**Zymomonas mobilis ZMO1149, Zinc metalloprotease**

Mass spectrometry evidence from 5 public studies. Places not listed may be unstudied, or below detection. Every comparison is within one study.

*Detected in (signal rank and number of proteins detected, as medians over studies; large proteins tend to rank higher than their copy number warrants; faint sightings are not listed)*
  cultured cells; rank 950 of 1500 (5 studies, 720 to 1000)

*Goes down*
  cellobiose-adapted growth vs glucose growth — cell pellets of Zymomonas mobilis ZM4 expressing Caulobacter crescentus glycosyl hydrolase GH3 — 1.6× (n=3)
  50% hydrolysate vs minimal medium — Zymomonas mobilis ZM4 cultures grown anaerobically — 1.6× (n=3)
  100% hydrolysate vs minimal medium — Zymomonas mobilis ZM4 cultures grown anaerobically — 1.7× (n=3)
  0.15 M isobutanol vs untreated minimal medium — Zymomonas mobilis ZM4 cultures grown anaerobically — 2× (n=4)